HMG box domain-containing protein (penr-1) in Caenorhabditis elegans

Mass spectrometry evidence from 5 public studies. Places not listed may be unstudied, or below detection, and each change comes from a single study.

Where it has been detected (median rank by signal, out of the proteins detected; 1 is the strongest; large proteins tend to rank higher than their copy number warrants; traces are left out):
* whole animal | no. 1300 of 4700 (2 studies, 1200 to 1400)
* whole organism | no. 1500 of 5200 (2 studies, 1300 to 1700)

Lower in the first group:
* insoluble protein aggregates from Caenorhabditis elegans; day 6 vs day 0, wild type: 1.6-fold (n=3)